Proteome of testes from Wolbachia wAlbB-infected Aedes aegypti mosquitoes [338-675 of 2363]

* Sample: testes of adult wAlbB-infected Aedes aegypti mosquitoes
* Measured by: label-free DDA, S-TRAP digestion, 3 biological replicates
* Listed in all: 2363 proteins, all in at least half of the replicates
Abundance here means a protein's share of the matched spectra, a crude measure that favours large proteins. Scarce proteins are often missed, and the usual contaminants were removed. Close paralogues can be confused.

Gene name,Description,Abundance (ppm)
5564584,Pyruvate dehydrogenase E1 component subunit beta,760
110674037,Uncharacterized protein,760
5572967,Uncharacterized protein,760
5568788,AAA+ ATPase domain-containing protein,760
5573238,"Succinate dehydrogenase [ubiquinone] iron-sulfur subunit, mitochondrial",760
5573084,Aminomethyltransferase,750
110679356,Histone H2B,750
5570139,40S ribosomal protein S8,750
110678312,Uncharacterized protein,750
5568081,V-type proton ATPase subunit H,750
5574912,"Aspartate--tRNA ligase, cytoplasmic",750
5575980,Uncharacterized protein,750
110673997,Sorbitol dehydrogenase,750
5568633,Peroxisomal multifunctional enzyme type 2,750
A0A903VVM0,Uncharacterized protein,750
5572836,Protein disulfide isomerase,750
5569310,Phosphatidylethanolamine-binding protein,740
5568430,Succinate--CoA ligase,740
5579168,Proteasome subunit alpha type,740
5564798,"ATP synthase subunit d, mitochondrial",740
5567351,Disease resistance R13L4/SHOC-2-like LRR domain-containing protein,740
5573177,Tudor domain-containing protein,740
5571930,Transaldolase,740
5576334,Uncharacterized protein,730
5575285,aldehyde dehydrogenase (NAD(+)),730
110678056,aldehyde dehydrogenase (NAD(+)),730
5578900,3-hydroxyisobutyrate dehydrogenase,730
5570070,Uncharacterized protein,730
5567565,Uncharacterized protein,730
AAEL006169,Lysosomal aspartic protease,730
5573418,RNA helicase,730
5565962,Large ribosomal subunit protein eL30,730
5567259,"6-phosphogluconate dehydrogenase, decarboxylating",730
5579919,60S ribosomal protein L18a,720
5572673,Aldehyde dehydrogenase domain-containing protein,720
5570843,Uncharacterized protein,720
5571775,Carboxypeptidase,720
5566353,D-3-phosphoglycerate dehydrogenase,710
5572968,Small ribosomal subunit protein uS5,710
5579328,Dolichyl-diphosphooligosaccharide--protein glycosyltransferase subunit 2,710
5572898,Exuperantia SAM-like domain-containing protein,710
5574844,Large ribosomal subunit protein eL14,710
23687901,K Homology domain-containing protein,700
5574667,Annexin,700
110680561,ATP synthase subunit b,700
5573704,Uncharacterized protein,700
5572601,Lethal giant larvae homologue 2 domain-containing protein,700
5567322,Citrate transport protein,700
5566959,60S ribosomal protein L7a,700
5574980,26S protease regulatory subunit 6a,700
5566701,Uncharacterized protein,700
5579467,Histone H2A,690
110678259,Histone H2B,690
5569514,T-complex protein 1 subunit delta,690
5578150,Uncharacterized protein,690
5568965,Uncharacterized protein,690
110676297,Nucleoside diphosphate kinase,690
110677764,Large ribosomal subunit protein uL13,680
5572553,E3 SUMO-protein ligase RanBP2,680
5565718,K Homology domain-containing protein,680
5571854,Prohibitin,680
5570786,Metalloprotease m41 ftsh,680
110681105,Class II aldolase/adducin N-terminal domain-containing protein,680
5568881,Tumor protein D54,680
5572924,Uncharacterized protein,680
110680736,H15 domain-containing protein,680
110680831,H15 domain-containing protein,680
5569750,Moesin/ezrin/radixin homolog 1,670
Moe,Moesin/ezrin/radixin homolog 1,670
5569281,Electron transfer flavoprotein-ubiquinone oxidoreductase,670
5577499,inorganic diphosphatase,670
5575395,Band 7 domain-containing protein,670
5573968,"ATP synthase subunit O, mitochondrial",670
5579187,Glycerol-3-phosphate dehydrogenase,670
5568019,S-(hydroxymethyl)glutathione dehydrogenase,670
5577354,Cytosol aminopeptidase,670
5574633,Mitochondrial solute carrier protein,670
5567070,Large ribosomal subunit protein uL24,670
5568986,"Alpha-actinin, sarcomeric",670
5572643,COP9 signalosome complex subunit 4,670
110680500,"3-hydroxyisobutyryl-CoA hydrolase, mitochondrial",670
5578971,Uncharacterized protein,660
eIF3-S8,Eukaryotic translation initiation factor 3 subunit C,660
5564146,26S proteasome regulatory complex subunit RPN5/PSMD12,660
5567491,Uncharacterized protein,660
5570108,Small ribosomal subunit protein uS2,660
AAEL008083,Small ribosomal subunit protein uS2,660
110681114,Lipocalin/cytosolic fatty-acid binding domain-containing protein,660
5568071,Mitochondrial import receptor subunit TOM70,660
5571293,Glycerol-3-phosphate dehydrogenase,660
110676307,"L-2-hydroxyglutarate dehydrogenase, mitochondrial",650
5579901,"10 kDa heat shock protein, mitochondrial",650
5564865,Fast myosin heavy chain hciii,650
5570686,RNA helicase,650
5566074,Uncharacterized protein,650
5576518,Phosphoserine aminotransferase,650
5568403,Uncharacterized protein,650
A0A6E8P7S5,Uncharacterized protein,640
110675609,Uncharacterized protein,640
5579109,"Dynamin-like 120 kDa protein, mitochondrial",640
RpS14,Small ribosomal subunit protein uS11,640
5575813,Glutathione peroxidase,640
5578147,thioredoxin-dependent peroxiredoxin,640
5569078,threonine--tRNA ligase,640
5573827,40S ribosomal protein S19,640
5565654,Uncharacterized protein,640
5567111,Uncharacterized protein,640
5572146,Uncharacterized protein,640
5564353,Glycogen [starch] synthase,630
110679469,Uncharacterized protein,630
110680535,H15 domain-containing protein,630
5574220,long-chain-fatty-acid--CoA ligase,630
110676744,H15 domain-containing protein,620
5565025,Lysine--tRNA ligase,620
5576333,isoleucine--tRNA ligase,620
5574387,Uncharacterized protein,620
5577113,Uncharacterized protein,620
5575718,Vacuolar ATP synthase subunit E,620
5565979,60S ribosomal protein L13,610
5570690,Uncharacterized protein,610
5568998,AAA+ ATPase domain-containing protein,610
5580157,glutamine--tRNA ligase,610
5573744,Superoxide dismutase,610
pont,RuvB-like helicase 1,610
5570622,Uncharacterized protein,610
5573990,"NADH dehydrogenase [ubiquinone] iron-sulfur protein 3, mitochondrial",610
110674134,AAA+ ATPase domain-containing protein,600
5567290,Uncharacterized protein,600
5573464,Uncharacterized protein,600
5579514,Uncharacterized protein,600
5566309,Pyruvate dehydrogenase E1 component subunit alpha,600
5568618,Protein phosphatase PP2A regulatory subunit A,600
110675538,DUF4485 domain-containing protein,600
5578272,Uncharacterized protein,600
5574598,DNA damage-binding protein 1,600
5568842,fructose-bisphosphatase,600
5579456,AMP deaminase,600
Tctp,Translationally-controlled tumor protein homolog,590
5577996,Large ribosomal subunit protein eL32,590
5572191,Protein lingerer,590
5565372,"Enoyl-CoA delta isomerase 1, mitochondrial",590
23687789,Uncharacterized protein,590
40sRpS13,Small ribosomal subunit protein uS15,590
5564179,Phosphatidylinositol transfer protein N-terminal domain-containing protein,580
5578522,Acyl-coa synthetase family member 3 mitochondrial,580
5568716,Proteasome subunit beta,580
5573319,Uncharacterized protein,580
5564400,Kinesin-like protein,570
5571419,dynamin GTPase,570
5573533,Aldose 1-epimerase,570
110680522,RRM domain-containing protein,570
5579810,RRM domain-containing protein,570
5573644,SUMO-activating enzyme subunit,570
110680419,"Short-chain specific acyl-CoA dehydrogenase, mitochondrial",570
5564158,"Short-chain specific acyl-CoA dehydrogenase, mitochondrial",570
5573033,Xylulose kinase,570
5565097,Uncharacterized protein,560
110680260,PCI domain-containing protein,560
5580036,NADH dehydrogenase [ubiquinone] 1 beta subcomplex subunit 9,560
5576758,Ribosomal protein L15,560
5567636,Talin,560
5573851,Thioredoxin,560
23687936,Large ribosomal subunit protein uL23 N-terminal domain-containing protein,560
5568202,Uncharacterized protein,560
5571798,Agenet-like domain-containing protein,560
RpL31,Large ribosomal subunit protein eL31,560
5573452,Ubiquitin carboxyl-terminal hydrolase,560
5578236,Apolipoprotein D,560
5575492,Cytochrome c domain-containing protein,560
5577139,"Isovaleryl-CoA dehydrogenase, mitochondrial",560
5577478,Ribosomal protein,560
23687388,Adenylosuccinate lyase,560
5571763,GTP-binding nuclear protein,560
5573372,RRM domain-containing protein,560
5571186,Cytochrome c oxidase subunit,560
5574054,ADP/ATP translocase,560
23687553,Ketoreductase domain-containing protein,560
5576099,galactokinase,550
5571153,Uncharacterized protein,550
5579924,ribonuclease III,550
5577227,Endoplasmic reticulum transmembrane protein,550
5565051,26S proteasome regulatory complex ATPase RPT4,550
5576348,Saccharopine dehydrogenase NADP binding domain-containing protein,550
5574713,Choline/carnitine acyltransferase domain-containing protein,550
110674344,glutamate dehydrogenase,550
5567421,Uncharacterized protein,550
RpS11,Small ribosomal subunit protein uS17,550
5570205,fumarate hydratase,540
110680604,Histone H2B,540
5573821,cysteine desulfurase,540
5578796,"Cytochrome b-c1 complex subunit Rieske, mitochondrial",540
5574977,"ATP synthase F(1) complex subunit delta, mitochondrial",540
5569339,Choline/carnitine acyltransferase domain-containing protein,540
110680993,Electron transfer flavoprotein alpha subunit C-terminal domain-containing protein,530
110674442,Uncharacterized protein,530
5570455,Adenosylhomocysteinase,530
5574484,Proteasome subunit beta,530
5578918,Sorting nexin,530
5575149,AAA+ ATPase domain-containing protein,530
5565077,"Methionine--tRNA ligase, cytoplasmic",530
5573699,Uncharacterized protein,530
AAEL004347,Eukaryotic translation initiation factor 3 subunit M,530
5579044,Uncharacterized protein,530
5575495,Uncharacterized protein,530
5572925,Isocitrate dehydrogenase,520
5573731,Heat shock protein 83,520
5574897,Uncharacterized protein,520
5566079,Small ubiquitin-related modifier,520
5572843,Uncharacterized protein,520
5573894,F-actin-capping protein subunit beta,520
5564545,Proteasome subunit alpha type,520
5568681,Pyrroline-5-carboxylate reductase,520
5570018,arginine--tRNA ligase,520
23687573,Cysteine proteinase,520
5579480,Cyclic nucleotide-binding domain-containing protein,520
5574396,Sorbitol dehydrogenase,520
5575668,Sterol carrier protein 2,520
5574529,Peptidase M20 dimerisation domain-containing protein,520
5577490,Uncharacterized protein,520
5565387,Multidrug resistance protein 2 (ATP-binding cassette protein c),520
5568249,Uncharacterized protein,510
5570237,DZF domain-containing protein,510
5576744,Ribosomal protein L19,510
110675817,Uncharacterized protein,510
5580331,Adenylyl cyclase-associated protein,510
5569745,peptidylprolyl isomerase,510
5572845,Hsp90 chaperone protein kinase-targeting subunit,510
5568089,Uncharacterized protein,510
5566944,TOG domain-containing protein,510
5577627,Uncharacterized protein,510
5573830,Mitochondrial ATP synthase F chain,510
110680988,Histone H2A/H2B/H3 domain-containing protein,510
5574772,Histone H3,510
110680834,Histone H3,510
5567559,Histone H3,510
5580010,Peptidase C1A papain C-terminal domain-containing protein,510
5568714,K Homology domain-containing protein,510
5572867,Proteasome subunit alpha type,510
5567848,Large ribosomal subunit protein uL2,510
5573594,Uncharacterized protein,510
5569738,Cytochrome b-c1 complex subunit 7,510
5571511,Vesicle-fusing ATPase,510
5577486,Coatomer subunit delta,510
5571429,Uncharacterized protein,510
5574351,Uncharacterized protein,510
5575302,Rad50/SbcC-type AAA domain-containing protein,500
5578787,Histone H2A,500
110679791,Histone H2A,500
110681408,Histone H2A,500
110678260,Histone H2A,500
110680989,Histone H2A,500
5578782,Histone H2A,500
5577561,Uncharacterized protein,500
5569547,Eukaryotic translation initiation factor 3 subunit B,500
eIF3-S9,Eukaryotic translation initiation factor 3 subunit B,500
lig,Protein lingerer,500
110678181,Histone H2B,500
5578474,Histone H4,500
5577280,6-phosphofructo-2-kinase domain-containing protein,500
5576217,3-hydroxyacyl-CoA dehydrogenase,500
5574746,Complex I-49kD,500
5577568,Peptidyl-prolyl cis-trans isomerase,500
110675493,Large ribosomal subunit protein eL28,500
5577393,Uncharacterized protein,500
5567100,Proteasome subunit alpha type,500
110674239,Uncharacterized protein,500
5570907,Uncharacterized protein,490
5580062,Uncharacterized protein,490
A0A1S4F0I0,Bacteria-responsive protein 1,490
110677919,Large ribosomal subunit protein uL15,490
5567312,Uncharacterized protein,490
110680946,Histone H2A,490
5566214,C2H2-type domain-containing protein,490
5567015,Alpha-mannosidase,490
5570050,Eukaryotic translation initiation factor 5,490
110681328,Cysteine proteinase,480
5573407,UV excision repair protein RAD23,480
5573413,40S ribosomal protein S10,480
5578303,Pyruvate dehydrogenase E1 component subunit alpha,480
5572090,40S ribosomal protein S7,480
5578623,Amidophosphoribosyltransferase,480
5568784,Peroxiredoxin-5,480
5571976,Coactosin-like protein,480
5567383,Proteasome subunit alpha type,480
23687928,Mitochondrial dicarboxylate carrier,480
5564713,Large ribosomal subunit protein P2,480
5578121,Proteasome subunit beta,470
5570733,non-specific serine/threonine protein kinase,470
5564922,Putative prohibitins and stomatins of the pid superfamily protein,470
5578388,Eukaryotic translation initiation factor 2 subunit 1,470
5565994,Uncharacterized protein,470
5578948,Uncharacterized protein,470
5565219,N-acetyltransferase domain-containing protein,470
5574637,Uncharacterized protein,470
5579651,Uncharacterized protein,470
5563687,FHA domain-containing protein,470
5575785,Serpin domain-containing protein,470
5577180,Ubiquitin carboxyl-terminal hydrolase,470
5569992,NADH:ubiquinone oxidoreductase-like 20kDa subunit domain-containing protein,470
110678504,NADH-plastoquinone oxidoreductase,470
5578382,Uncharacterized protein,460
5571564,40S ribosomal protein S15/S22,460
5569371,"Leucine-rich PPR motif-containing protein, mitochondrial",460
5565353,Methionine aminopeptidase 2,460
5568503,Transgelin,460
5565681,Tubulin beta chain,460
110680774,Uncharacterized protein,460
5569497,"NADH dehydrogenase [ubiquinone] flavoprotein 1, mitochondrial",460
110678313,Uncharacterized protein,460
5574100,COP9 signalosome complex subunit 3,460
5565717,RNA-polymerase II-associated protein 3-like C-terminal domain-containing protein,460
5569519,Putative E3 ubiquitin-protein ligase UBR7,460
5564950,"Medium-chain acyl-CoA ligase ACSF2, mitochondrial",460
5564118,NADP-dependent oxidoreductase domain-containing protein,460
eIF3-S6,Eukaryotic translation initiation factor 3 subunit E,460
5565549,RNA helicase,460
5580021,Uncharacterized protein,460
5571265,Peptidase M20 dimerisation domain-containing protein,460
5569575,Serpin domain-containing protein,460
GS2,Glutamine synthetase,460
5577984,Glutamine synthetase,460
5570055,NIPSNAP domain-containing protein,450
5574048,RRM domain-containing protein,450
5578472,Histone H2B,450
5577483,Proteasome subunit beta,450
5573055,Uncharacterized protein,450
5569515,Ubiquitin thioesterase,450
5571937,Uncharacterized protein,450
5568942,Uncharacterized protein,440
5564399,Myosin motor domain-containing protein,440
5564518,Microtubule-associated protein Jupiter,440
5576864,Mitochondrial import inner membrane translocase subunit TIM44,440
5567422,Uncharacterized protein,440
RpS6,Small ribosomal subunit protein eS6,440
5564606,Sidoreflexin,440
5569219,Protein transport protein SEC23,440
110675561,Tektin,440
5574604,Uncharacterized protein,440